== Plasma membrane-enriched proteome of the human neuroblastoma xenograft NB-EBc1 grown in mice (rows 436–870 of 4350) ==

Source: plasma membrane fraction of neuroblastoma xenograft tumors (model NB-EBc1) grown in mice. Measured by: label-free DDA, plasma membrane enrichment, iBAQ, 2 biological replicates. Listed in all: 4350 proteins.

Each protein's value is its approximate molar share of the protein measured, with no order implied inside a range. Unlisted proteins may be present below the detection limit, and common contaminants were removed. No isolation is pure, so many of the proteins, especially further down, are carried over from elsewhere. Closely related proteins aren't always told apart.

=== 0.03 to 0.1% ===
ABCB1 (ATP-dependent translocase ABCB1) [P08183]
ACSL3 (Fatty acid CoA ligase Acsl3) [O95573]
ACTN4 (Alpha-actinin-4) [O43707]
ACTR3 (Actin-related protein 3) [P61158]
ADAM10 (Disintegrin and metalloproteinase domain-containing protein 10) [O14672]
ALCAM (CD166 antigen) [Q13740]
ANK1 (Ankyrin-1) [P16157]
ANO6 (Anoctamin-6) [Q4KMQ2]
AP2B1 (AP-2 complex subunit beta) [P63010]
AP2S1 (AP-2 complex subunit sigma) [P53680]
APOC1 (Apolipoprotein C-I) [P02654]
ARF6 (ADP-ribosylation factor 6) [P62330]
ARL6IP5 (PRA1 family protein 3) [O75915]
ARVCF (Splicing regulator ARVCF) [O00192]
ATP5MG (ATP synthase F(0) complex subunit g, mitochondrial) [O75964]
ATP6V0A1 (V-type proton ATPase 116 kDa subunit a 1) [Q93050]
ATP6V0D1 (V-type proton ATPase subunit d 1) [P61421]
ATP6V1F (V-type proton ATPase subunit F) [Q16864]
BANF1 (Barrier-to-autointegration factor) [O75531]
BRI3BP (BRI3-binding protein) [Q8WY22]
C1QBP (Complement component 1 Q subcomponent-binding protein, mitochondrial) [Q07021]
CADM1 (Cell adhesion molecule 1) [Q9BY67]
CAPZA1 (F-actin-capping protein subunit alpha-1) [P52907]
CCT4 (T-complex protein 1 subunit delta) [P50991]
CCT5 (T-complex protein 1 subunit epsilon) [P48643]
CCT6A (T-complex protein 1 subunit zeta) [P40227]
CCT7 (T-complex protein 1 subunit eta) [Q99832]
CD151 (CD151 antigen) [P48509]
CDK6 (Cyclin-dependent kinase 6) [Q00534]
CHMP5 (Charged multivesicular body protein 5) [Q9NZZ3]
CHP1 (Calcineurin B homologous protein 1) [Q99653]
CISD1 (CDGSH iron-sulfur domain-containing protein 1) [Q9NZ45]
CLTA (Clathrin light chain A) [P09496]
CNPY3 (Protein canopy homolog 3) [Q9BT09]
COX6A1 (Cytochrome c oxidase subunit 6A1, mitochondrial) [P12074]
COX7C (Cytochrome c oxidase subunit 7C, mitochondrial) [P15954]
CRMP1 (Dihydropyrimidinase-related protein 1) [Q14194]
CTNNA2 (Catenin alpha-2) [P26232]
DDAH1 (N(G),N(G)-dimethylarginine dimethylaminohydrolase 1) [O94760]
DDRGK1 (DDRGK domain-containing protein 1) [Q96HY6]
DDX39B (Spliceosome RNA helicase DDX39B) [Q13838]
DHCR24 (Delta(24)-sterol reductase) [Q15392]
DLK1 (Protein delta homolog 1) [P80370]
DNAH5 (Dynein axonemal heavy chain 5) [Q8TE73]
EEF1A2 (Elongation factor 1-alpha 2) [Q05639]
ELOC (Elongin-C) [Q15369]
EMC8 (ER membrane protein complex subunit 8) [O43402]
ERLIN2 (Erlin-2) [O94905]
ERO1A (ERO1-like protein alpha) [Q96HE7]
ERP44 (Endoplasmic reticulum resident protein 44) [Q9BS26]
FAF2 (FAS-associated factor 2) [Q96CS3]
FAM162A (Protein FAM162A) [Q96A26]
FARP1 (FERM, ARHGEF and pleckstrin domain-containing protein 1) [Q9Y4F1]
FASN (Fatty acid synthase) [P49327]
FDFT1 (Squalene synthase) [P37268]
FKBP4 (Peptidyl-prolyl cis-trans isomerase FKBP4) [Q02790]
FKBP8 (Peptidyl-prolyl cis-trans isomerase FKBP8) [Q14318]
FLVCR1 (Choline/ethanolamine transporter FLVCR1) [Q9Y5Y0]
GALNT2 (Polypeptide N-acetylgalactosaminyltransferase 2) [Q10471]
GDI2 (Rab GDP dissociation inhibitor beta) [P50395]
GLIPR2 (Golgi-associated plant pathogenesis-related protein 1) [Q9H4G4]
GOLGA7 (Golgin subfamily A member 7) [Q7Z5G4]
GOLIM4 (Golgi integral membrane protein 4) [O00461]
GOSR2 (Golgi SNAP receptor complex member 2) [O14653]
GPX7 (Glutathione peroxidase 7) [Q96SL4]
GTF2I (General transcription factor II-I) [P78347]
H2AZ2/H2AZ1 (Histone H2A.V) [Q71UI9]
HCCS (Holocytochrome c-type synthase) [P53701]
HNRNPA1/HNRNPA1L2 (Heterogeneous nuclear ribonucleoprotein A1) [P09651]
HNRNPA2B1 (Heterogeneous nuclear ribonucleoproteins A2/B1) [P22626]
HNRNPD (Heterogeneous nuclear ribonucleoprotein D0) [Q14103]
HNRNPU (Heterogeneous nuclear ribonucleoprotein U) [Q00839]
IPO5 (Importin-5) [O00410]
ITGB5 (Integrin beta-5) [P18084]
JAM3 (Junctional adhesion molecule C) [Q9BX67]
JUP (Junction plakoglobin) [P14923]
KDELR1 (ER lumen protein-retaining receptor 1) [P24390]
KPNB1 (Importin subunit beta-1) [Q14974]
LAMTOR2 (Ragulator complex protein LAMTOR2) [Q9Y2Q5]
LAMTOR4 (Ragulator complex protein LAMTOR4) [Q0VGL1]
LIN7C (Protein lin-7 homolog C) [Q9NUP9]
LPCAT3 (Lysophospholipid acyltransferase 5) [Q6P1A2]
MDH1 (Malate dehydrogenase, cytoplasmic) [P40925]
MGST2 (Microsomal glutathione S-transferase 2) [Q99735]
MT-CO3 (Cytochrome c oxidase subunit 3) [P00414]
NCL (Nucleolin) [P19338]
NDRG1 (Protein NDRG1) [Q92597]
NDUFB1 (NADH dehydrogenase [ubiquinone] 1 beta subcomplex subunit 1) [O75438]
NDUFB11 (NADH dehydrogenase [ubiquinone] 1 beta subcomplex subunit 11, mitochondrial) [Q9NX14]
NDUFS4 (NADH dehydrogenase [ubiquinone] iron-sulfur protein 4, mitochondrial) [O43181]
NGFR (Tumor necrosis factor receptor superfamily member 16) [P08138]
NME2 (Nucleoside diphosphate kinase B) [P22392]
NPM1 (Nucleophosmin) [P06748]
OSTC (Oligosaccharyltransferase complex subunit OSTC) [Q9NRP0]
PACC1 (Proton-activated chloride channel) [Q9H813]
PAGE5 (P antigen family member 5) [Q96GU1]
PARP1 (Poly [ADP-ribose] polymerase 1) [P09874]
PCBP1 (Poly(rC)-binding protein 1) [Q15365]
PDCD6IP (Programmed cell death 6-interacting protein) [Q8WUM4]
PGAM5 (Serine/threonine-protein phosphatase PGAM5, mitochondrial) [Q96HS1]
PHGDH (D-3-phosphoglycerate dehydrogenase) [O43175]
PLXNB2 (Plexin-B2) [O15031]
PODXL (Podocalyxin) [O00592]
POR (NADPH--cytochrome P450 reductase) [P16435]
PPP1CB (Serine/threonine-protein phosphatase PP1-beta catalytic subunit) [P62140]
PPP2CA (Serine/threonine-protein phosphatase 2A catalytic subunit alpha isoform) [P67775]
PRAF2 (PRA1 family protein 2) [O60831]
PREB (Guanine nucleotide-exchange factor SEC12) [Q9HCU5]
PSMA7 (Proteasome subunit alpha type-7) [O14818]
PTGES3 (Prostaglandin E synthase 3) [Q15185]
PTTG1IP (Pituitary tumor-transforming gene 1 protein-interacting protein) [P53801]
RAB3D (Ras-related protein Rab-3D) [O95716]
RAP2B (Ras-related protein Rap-2b) [P61225]
RDH11 (Retinol dehydrogenase 11) [Q8TC12]
REEP5 (Receptor expression-enhancing protein 5) [Q00765]
RP2 (Protein XRP2) [O75695]
RPL26 (Large ribosomal subunit protein uL24) [P61254]
RPL34 (Large ribosomal subunit protein eL34) [P49207]
RPS11 (Small ribosomal subunit protein uS17) [P62280]
RPS12 (Small ribosomal subunit protein eS12) [P25398]
RPS13 (Small ribosomal subunit protein uS15) [P62277]
RPS15A (Small ribosomal subunit protein uS8) [P62244]
RPS18 (Small ribosomal subunit protein uS13) [P62269]
RPS19 (Small ribosomal subunit protein eS19) [P39019]
RPS9 (Small ribosomal subunit protein uS4) [P46781]
S100A11 (Protein S100-A11) [P31949]
SDF2 (Stromal cell-derived factor 2) [Q99470]
SDF2L1 (Stromal cell-derived factor 2-like protein 1) [Q9HCN8]
SDHA (Succinate dehydrogenase [ubiquinone] flavoprotein subunit, mitochondrial) [P31040]
SEC11A (Signal peptidase complex catalytic subunit SEC11A) [P67812]
SEC13 (Protein SEC13 homolog) [P55735]
SELENOF (Selenoprotein F) [O60613]
SEPTIN7 (Septin-7) [Q16181]
SKP1 (S-phase kinase-associated protein 1) [P63208]
SLC30A1 (Proton-coupled zinc antiporter SLC30A1) [Q9Y6M5]
SLC5A6 (Sodium-dependent multivitamin transporter) [Q9Y289]
SORT1 (Sortilin) [Q99523]
SPTLC1 (Serine palmitoyltransferase 1) [O15269]
SRP9 (Signal recognition particle 9 kDa protein) [P49458]
STOM (Stomatin) [P27105]
STT3A (Dolichyl-diphosphooligosaccharide--protein glycosyltransferase subunit STT3A) [P46977]
STT3B (Dolichyl-diphosphooligosaccharide--protein glycosyltransferase subunit STT3B) [Q8TCJ2]
TAGLN3 (Transgelin-3) [Q9UI15]
TKT (Transketolase) [P29401]
TM9SF3 (Transmembrane 9 superfamily member 3) [Q9HD45]
TMEM109 (Voltage-gated monoatomic cation channel TMEM109) [Q9BVC6]
TMEM128 (Transmembrane protein 128) [Q5BJH2]
TMEM205 (Transmembrane protein 205) [Q6UW68]
TMEM258 (Dolichyl-diphosphooligosaccharide--protein glycosyltransferase subunit TMEM258) [P61165]
TMEM97 (Sigma intracellular receptor 2) [Q5BJF2]
TMT1A (Thiol S-methyltransferase TMT1A) [Q9H8H3]
TOMM20 (Mitochondrial import receptor subunit TOM20 homolog) [Q15388]
TOMM6 (Mitochondrial import receptor subunit TOM6 homolog) [Q96B49]
TRIM28 (Transcription intermediary factor 1-beta) [Q13263]
TSPAN13 (Tetraspanin-13) [O95857]
TUFM (Elongation factor Tu, mitochondrial) [P49411]
TXN (Thioredoxin) [P10599]
TXNDC5 (Thioredoxin domain-containing protein 5) [Q8NBS9]
UGGT1 (UDP-glucose:glycoprotein glucosyltransferase 1) [Q9NYU2]
VAMP7 (Vesicle-associated membrane protein 7) [P51809]
VPS45 (Vacuolar protein sorting-associated protein 45) [Q9NRW7]
XRCC6 (X-ray repair cross-complementing protein 6) [P12956]
ZMPSTE24 (CAAX prenyl protease 1 homolog) [O75844]

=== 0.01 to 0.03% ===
ABCB6 (ATP-binding cassette sub-family B member 6) [Q9NP58]
ABCC1 (Multidrug resistance-associated protein 1) [P33527]
ACTR2 (Actin-related protein 2) [P61160]
AGPS (Alkyldihydroxyacetonephosphate synthase, peroxisomal) [O00116]
AHCY (Adenosylhomocysteinase) [P23526]
AIFM1 (Apoptosis-inducing factor 1, mitochondrial) [O95831]
AK2 (Adenylate kinase 2, mitochondrial) [P54819]
ALB (Albumin) [P02768]
ALDH3A2 (Aldehyde dehydrogenase family 3 member A2) [P51648]
ALYREF (THO complex subunit 4) [Q86V81]
AP2A2 (AP-2 complex subunit alpha-2) [O94973]
AP2M1 (AP-2 complex subunit mu) [Q96CW1]
ARPC4 (Actin-related protein 2/3 complex subunit 4) [P59998]
ASS1 (Argininosuccinate synthase) [P00966]
ATL3 (Atlastin-3) [Q6DD88]
ATP13A1 (Endoplasmic reticulum transmembrane helix translocase) [Q9HD20]
ATP2A1 (Sarcoplasmic/endoplasmic reticulum calcium ATPase 1) [O14983]
ATP2B4 (Plasma membrane calcium-transporting ATPase 4) [P23634]
ATP6V1D (V-type proton ATPase subunit D) [Q9Y5K8]
ATXN10 (Ataxin-10) [Q9UBB4]
BAX (Apoptosis regulator BAX) [Q07812]
BPNT2 (Golgi-resident adenosine 3',5'-bisphosphate 3'-phosphatase) [Q9NX62]
BRK1 (Protein BRICK1) [Q8WUW1]
CACNA2D1 (Voltage-dependent calcium channel subunit alpha-2/delta-1) [P54289]
CACNA2D2 (Voltage-dependent calcium channel subunit alpha-2/delta-2) [Q9NY47]
CADM3 (Cell adhesion molecule 3) [Q8N126]
CAMKV (CaM kinase-like vesicle-associated protein) [Q8NCB2]
CAND1 (Cullin-associated NEDD8-dissociated protein 1) [Q86VP6]
CAP1 (Adenylyl cyclase-associated protein 1) [Q01518]
CAPZA2 (F-actin-capping protein subunit alpha-2) [P47755]
CAPZB (F-actin-capping protein subunit beta) [P47756]
CASK (Peripheral plasma membrane protein CASK) [O14936]
CD99L2 (CD99 antigen-like protein 2) [Q8TCZ2]
CDC37 (Hsp90 co-chaperone Cdc37) [Q16543]
CDO1 (Cysteine dioxygenase type 1) [Q16878]
CDS2 (Phosphatidate cytidylyltransferase 2) [O95674]
CERS2 (Ceramide synthase 2) [Q96G23]
CHCHD6 (MICOS complex subunit MIC25) [Q9BRQ6]
CHMP1A (Charged multivesicular body protein 1a) [Q9HD42]
CLPTM1L (Lipid scramblase CLPTM1L) [Q96KA5]
COPB1 (Coatomer subunit beta) [P53618]
COX5A (Cytochrome c oxidase subunit 5A, mitochondrial) [P20674]
CPD (Carboxypeptidase D) [O75976]
CPT1A (Carnitine O-palmitoyltransferase 1, liver isoform) [P50416]
CRIP2 (Cysteine-rich protein 2) [P52943]
CSE1L (Exportin-2) [P55060]
CSNK2A1/CSNK2A3 (Casein kinase II subunit alpha) [P68400]
CSRP1 (Cysteine and glycine-rich protein 1) [P21291]
CSRP2 (Cysteine and glycine-rich protein 2) [Q16527]
CXADR (Coxsackievirus and adenovirus receptor) [P78310]
CYBC1 (Cytochrome b-245 chaperone 1) [Q9BQA9]
CYC1 (Cytochrome c1, heme protein, mitochondrial) [P08574]
DERL2 (Derlin-2) [Q9GZP9]
DHCR7 (7-dehydrocholesterol reductase) [Q9UBM7]
DHRS7 (Dehydrogenase/reductase SDR family member 7) [Q9Y394]
DLG1 (Disks large homolog 1) [Q12959]
DNAJC13 (DnaJ homolog subfamily C member 13) [O75165]
DPYSL5 (Dihydropyrimidinase-related protein 5) [Q9BPU6]
DSTN (Destrin) [P60981]
DYNC1H1 (Cytoplasmic dynein 1 heavy chain 1) [Q14204]
DYNC1I2 (Cytoplasmic dynein 1 intermediate chain 2) [Q13409]
DYNLRB1 (Dynein light chain roadblock-type 1) [Q9NP97]
EEF1B2 (Elongation factor 1-beta) [P24534]
EFNB1 (Ephrin-B1) [P98172]
EFNB2 (Ephrin-B2) [P52799]
EIF1 (Eukaryotic translation initiation factor 1) [P41567]
EIF3I (Eukaryotic translation initiation factor 3 subunit I) [Q13347]
EIF4H (Eukaryotic translation initiation factor 4H) [Q15056]
ELMOD2 (ELMO domain-containing protein 2) [Q8IZ81]
EMC2 (ER membrane protein complex subunit 2) [Q15006]
EMC7 (Endoplasmic reticulum membrane protein complex subunit 7) [Q9NPA0]
ENO2 (Gamma-enolase) [P09104]
EPB41L2 (Band 4.1-like protein 2) [O43491]
ERGIC1 (Endoplasmic reticulum-Golgi intermediate compartment protein 1) [Q969X5]
ERGIC3 (Endoplasmic reticulum-Golgi intermediate compartment protein 3) [Q9Y282]
FABP4 (Fatty acid-binding protein, adipocyte) [P15090]
FAIM2 (Protein lifeguard 2) [Q9BWQ8]
FAM234A (Protein FAM234A) [Q9H0X4]
FKBP10 (Peptidyl-prolyl cis-trans isomerase FKBP10) [Q96AY3]
FKBP3 (Peptidyl-prolyl cis-trans isomerase FKBP3) [Q00688]
FNDC3A (Fibronectin type-III domain-containing protein 3A) [Q9Y2H6]
G6PC3 (Glucose-6-phosphatase 3) [Q9BUM1]
GDI1 (Rab GDP dissociation inhibitor alpha) [P31150]
GLG1 (Golgi apparatus protein 1) [Q92896]
GNAZ (Guanine nucleotide-binding protein G(z) subunit alpha) [P19086]
GOLT1B (Vesicle transport protein GOT1B) [Q9Y3E0]
GPN2 (GPN-loop GTPase 2) [Q9H9Y4]
H1-10 (Histone H1.10) [Q92522]
H1-4 (Histone H1.4) [P10412]
H3C1/H3-4/H3-5 (Histone H3.1) [P68431]
HBD (Hemoglobin subunit delta) [P02042]
HIGD1A (HIG1 domain family member 1A, mitochondrial) [Q9Y241]
HMOX2 (Heme oxygenase 2) [P30519]
HNRNPA3 (Heterogeneous nuclear ribonucleoprotein A3) [P51991]
HSD17B10 (3-hydroxyacyl-CoA dehydrogenase type-2) [Q99714]
HSD17B11 (Estradiol 17-beta-dehydrogenase 11) [Q8NBQ5]
HSD17B4 (Peroxisomal multifunctional enzyme type 2) [P51659]
HSPA1B/HSPA1A (Heat shock 70 kDa protein 1B) [P0DMV9]
HSPA9 (Stress-70 protein, mitochondrial) [P38646]
HSPH1 (Heat shock protein 105 kDa) [Q92598]
IGF2 (Insulin-like growth factor 2) [P01344]
IGF2BP1 (Insulin-like growth factor 2 mRNA-binding protein 1) [Q9NZI8]
IGF2R (Cation-independent mannose-6-phosphate receptor) [P11717]
IGFBPL1 (Insulin-like growth factor-binding protein-like 1) [Q8WX77]
IGSF3 (Immunoglobulin superfamily member 3) [O75054]
ILF2 (Interleukin enhancer-binding factor 2) [Q12905]
ILVBL (2-hydroxyacyl-CoA lyase 2) [A1L0T0]
ISLR (Immunoglobulin superfamily containing leucine-rich repeat protein) [O14498]
ITGAV (Integrin alpha-V) [P06756]
JPT1 (Jupiter microtubule associated homolog 1) [Q9UK76]
KIDINS220 (Kinase D-interacting substrate of 220 kDa) [Q9ULH0]
KRAS (GTPase KRas) [P01116]
KRTCAP2 (Dolichyl-diphosphooligosaccharide--protein glycosyltransferase subunit KCP2) [Q8N6L1]
LBR (Delta(14)-sterol reductase LBR) [Q14739]
LCLAT1 (Lysocardiolipin acyltransferase 1) [Q6UWP7]
LPCAT1 (Lysophosphatidylcholine acyltransferase 1) [Q8NF37]
LRP1 (Prolow-density lipoprotein receptor-related protein 1) [Q07954]
LRRC8A (Volume-regulated anion channel subunit LRRC8A) [Q8IWT6]
LSAMP (Limbic system-associated membrane protein) [Q13449]
MACROH2A1 (Core histone macro-H2A.1) [O75367]
MAGED2 (Melanoma-associated antigen D2) [Q9UNF1]
MAP1B (Microtubule-associated protein 1B) [P46821]
MAPRE1 (Microtubule-associated protein RP/EB family member 1) [Q15691]
MAT2A (S-adenosylmethionine synthase isoform type-2) [P31153]
MESD (LRP chaperone MESD) [Q14696]
MIA3 (Transport and Golgi organization protein 1 homolog) [Q5JRA6]
MICOS10 (MICOS complex subunit MIC10) [Q5TGZ0]
MIF (Macrophage migration inhibitory factor) [P14174]
MMGT1 (ER membrane protein complex subunit 5) [Q8N4V1]
MPDU1 (Mannose-P-dolichol utilization defect 1 protein) [O75352]
MPZL1 (Myelin protein zero-like protein 1) [O95297]
MT-ATP8 (ATP synthase F(0) complex subunit 8) [P03928]
MTDH (Protein LYRIC) [Q86UE4]
MTX2 (Metaxin-2) [O75431]
NASP (Nuclear autoantigenic sperm protein) [P49321]
NCLN (BOS complex subunit NCLN) [Q969V3]
NDUFA13 (NADH dehydrogenase [ubiquinone] 1 alpha subcomplex subunit 13) [Q9P0J0]
NDUFA3 (NADH dehydrogenase [ubiquinone] 1 alpha subcomplex subunit 3) [O95167]
NDUFA4 (Cytochrome c oxidase subunit NDUFA4) [O00483]
NDUFB10 (NADH dehydrogenase [ubiquinone] 1 beta subcomplex subunit 10) [O96000]
NDUFS1 (NADH-ubiquinone oxidoreductase 75 kDa subunit, mitochondrial) [P28331]
NDUFS3 (NADH dehydrogenase [ubiquinone] iron-sulfur protein 3, mitochondrial) [O75489]
NDUFV1 (NADH dehydrogenase [ubiquinone] flavoprotein 1, mitochondrial) [P49821]
NNT (NAD(P) transhydrogenase, mitochondrial) [Q13423]
NSDHL (Sterol-4-alpha-carboxylate 3-dehydrogenase, decarboxylating) [Q15738]
NUCB2 (Nucleobindin-2) [P80303]
NUMA1 (Nuclear mitotic apparatus protein 1) [Q14980]
OCIAD1 (OCIA domain-containing protein 1) [Q9NX40]
ODR4 (Protein odr-4 homolog) [Q5SWX8]
OPA1 (Dynamin-like GTPase OPA1, mitochondrial) [O60313]
ORMDL1 (ORM1-like protein 1) [Q9P0S3]
OSBPL8 (Oxysterol-binding protein-related protein 8) [Q9BZF1]
OTUB1 (Ubiquitin thioesterase OTUB1) [Q96FW1]
OXSR1 (Serine/threonine-protein kinase OSR1) [O95747]
PAICS (Bifunctional phosphoribosylaminoimidazole carboxylase/phosphoribosylaminoimidazole succinocarboxamide synthetase) [P22234]
PALM (Paralemmin-1) [O75781]
PANX1 (Pannexin-1) [Q96RD7]
PCNA (Proliferating cell nuclear antigen) [P12004]
PCYOX1 (Prenylcysteine oxidase 1) [Q9UHG3]
PCYOX1L (Prenylcysteine oxidase 1-like) [Q8NBM8]
PFDN4 (Prefoldin subunit 4) [Q9NQP4]
PFDN5 (Prefoldin subunit 5) [Q99471]
PFKP (ATP-dependent 6-phosphofructokinase, platelet type) [Q01813]
PIP4P1 (Type 1 phosphatidylinositol 4,5-bisphosphate 4-phosphatase) [Q86T03]
PLD3 (5'-3' exonuclease PLD3) [Q8IV08]
PLXNA2 (Plexin-A2) [O75051]
PODXL2 (Podocalyxin-like protein 2) [Q9NZ53]
PON2 (Serum paraoxonase/arylesterase 2) [Q15165]
PPT1 (Palmitoyl-protein thioesterase 1) [P50897]
PRKACA (cAMP-dependent protein kinase catalytic subunit alpha) [P17612]
PRKACB (cAMP-dependent protein kinase catalytic subunit beta) [P22694]
PRPF19 (Pre-mRNA-processing factor 19) [Q9UMS4]
PRPS1 (Ribose-phosphate pyrophosphokinase 1) [P60891]
PSEN1 (Presenilin-1) [P49768]
PSMA3 (Proteasome subunit alpha type-3) [P25788]
PSMA6 (Proteasome subunit alpha type-6) [P60900]
PSMB4 (Proteasome subunit beta type-4) [P28070]
PSMD7 (26S proteasome non-ATPase regulatory subunit 7) [P51665]
PSME3 (Proteasome activator complex subunit 3) [P61289]
PTBP1 (Polypyrimidine tract-binding protein 1) [P26599]
PTK7 (Inactive tyrosine-protein kinase 7) [Q13308]
RAB1B (Ras-related protein Rab-1B) [Q9H0U4]
RAB22A (Ras-related protein Rab-22A) [Q9UL26]
RAB2B (Ras-related protein Rab-2B) [Q8WUD1]
RAB3A (Ras-related protein Rab-3A) [P20336]
RAB3C (Ras-related protein Rab-3C) [Q96E17]
RAB5B (Ras-related protein Rab-5B) [P61020]
RAB6B (Ras-related protein Rab-6B) [Q9NRW1]
RAB6D (Ras-related protein Rab-6D) [Q53S08]
RAB8A (Ras-related protein Rab-8A) [P61006]
RBBP4 (Histone-binding protein RBBP4) [Q09028]
RPLP1 (Large ribosomal subunit protein P1) [P05386]
RPS17 (Small ribosomal subunit protein eS17) [P08708]
RPS21 (Small ribosomal subunit protein eS21) [P63220]
RPS24 (Small ribosomal subunit protein eS24) [P62847]
RPS3A (Small ribosomal subunit protein eS1) [P61247]
RPS4X (Small ribosomal subunit protein eS4, X isoform) [P62701]
RRAS2 (Ras-related protein R-Ras2) [P62070]
RUVBL1 (RuvB-like 1) [Q9Y265]
RUVBL2 (RuvB-like 2) [Q9Y230]
SCCPDH (Saccharopine dehydrogenase-like oxidoreductase) [Q8NBX0]
SCFD1 (Sec1 family domain-containing protein 1) [Q8WVM8]
SCRIB (Protein scribble homolog) [Q14160]
SEC63 (Translocation protein SEC63 homolog) [Q9UGP8]
SEL1L (Protein sel-1 homolog 1) [Q9UBV2]
SEPTIN6 (Septin-6) [Q14141]
SEPTIN9 (Septin-9) [Q9UHD8]
SEZ6L2 (Seizure 6-like protein 2) [Q6UXD5]
SFT2D2 (Vesicle transport protein SFT2B) [O95562]
SFXN1 (Sideroflexin-1) [Q9H9B4]
SLC12A2 (Solute carrier family 12 member 2) [P55011]
SLC1A4 (Neutral amino acid transporter A) [P43007]
SLC25A1 (Tricarboxylate transport protein, mitochondrial) [P53007]
SLC25A11 (Mitochondrial 2-oxoglutarate/malate carrier protein) [Q02978]
SLC2A3 (Solute carrier family 2, facilitated glucose transporter member 3) [P11169]
SLC38A1 (Sodium-coupled neutral amino acid symporter 1) [Q9H2H9]
SLC39A10 (Zinc transporter ZIP10) [Q9ULF5]
SOAT1 (Sterol O-acyltransferase 1) [P35610]
SOD1 (Superoxide dismutase [Cu-Zn]) [P00441]
SPRY4 (Protein sprouty homolog 4) [Q9C004]
SPTB (Spectrin beta chain, erythrocytic) [P11277]
SPTLC2 (Serine palmitoyltransferase 2) [O15270]
SRP14 (Signal recognition particle 14 kDa protein) [P37108]
ST13/ST13P5/ST13P4 (Hsc70-interacting protein) [P50502]
STIP1 (Stress-induced-phosphoprotein 1) [P31948]
STMN2 (Stathmin-2) [Q93045]
STRA6 (Receptor for retinol uptake STRA6) [Q9BX79]
STX6 (Syntaxin-6) [O43752]
STX8 (Syntaxin-8) [Q9UNK0]
STXBP2 (Syntaxin-binding protein 2) [Q15833]
STXBP3 (Syntaxin-binding protein 3) [O00186]
SUGT1 (Protein SGT1 homolog) [Q9Y2Z0]
SYNGR2 (Synaptogyrin-2) [O43760]
SYP (Synaptophysin) [P08247]
TBL2 (Transducin beta-like protein 2) [Q9Y4P3]
THSD7A (Thrombospondin type-1 domain-containing protein 7A) [Q9UPZ6]
TIMM8A (Mitochondrial import inner membrane translocase subunit Tim8 A) [O60220]
TIMM9 (Mitochondrial import inner membrane translocase subunit Tim9) [Q9Y5J7]
TMCO1 (Calcium load-activated calcium channel) [Q9UM00]
TMED3 (Transmembrane emp24 domain-containing protein 3) [Q9Y3Q3]
TMEM115 (Transmembrane protein 115) [Q12893]
TMEM165 (Putative divalent cation/proton antiporter TMEM165) [Q9HC07]
TMUB1 (Transmembrane and ubiquitin-like domain-containing protein 1) [Q9BVT8]
TMUB2 (Transmembrane and ubiquitin-like domain-containing protein 2) [Q71RG4]
TMX3 (Protein disulfide-isomerase TMX3) [Q96JJ7]
TOR1AIP1 (Torsin-1A-interacting protein 1) [Q5JTV8]
TOR1AIP2 (Torsin-1A-interacting protein 2) [Q8NFQ8]
TPI1 (Triosephosphate isomerase) [P60174]
TPT1 (Translationally-controlled tumor protein) [P13693]
TSPAN6 (Tetraspanin-6) [O43657]
TSPAN9 (Tetraspanin-9) [O75954]
UBA1 (Ubiquitin-like modifier-activating enzyme 1) [P22314]
UBE2D3 (Ubiquitin-conjugating enzyme E2 D3) [P61077]
UBE2G2 (Ubiquitin-conjugating enzyme E2 G2) [P60604]
UBE2M (NEDD8-conjugating enzyme Ubc12) [P61081]
UBQLN1 (Ubiquilin-1) [Q9UMX0]
UFSP2 (Ufm1-specific protease 2) [Q9NUQ7]
UQCRFS1/UQCRFS1P1 (Cytochrome b-c1 complex subunit Rieske, mitochondrial) [P47985]
UQCRQ (Cytochrome b-c1 complex subunit 8) [O14949]
VAMP4 (Vesicle-associated membrane protein 4) [O75379]
VAMP8 (Vesicle-associated membrane protein 8) [Q9BV40]
VANGL2 (Vang-like protein 2) [Q9ULK5]
VAT1 (Synaptic vesicle membrane protein VAT-1 homolog) [Q99536]
VKORC1L1 (Vitamin K epoxide reductase complex subunit 1-like protein 1) [Q8N0U8]
VTA1 (Vacuolar protein sorting-associated protein VTA1 homolog) [Q9NP79]
VTI1B (Vesicle transport through interaction with t-SNAREs homolog 1B) [Q9UEU0]
XPO1 (Exportin-1) [O14980]
XPR1 (Solute carrier family 53 member 1) [Q9UBH6]
XRCC5 (X-ray repair cross-complementing protein 5) [P13010]
YES1 (Tyrosine-protein kinase Yes) [P07947]
YIF1B (Protein YIF1B) [Q5BJH7]
ZBTB14 (Zinc finger and BTB domain-containing protein 14) [O43829]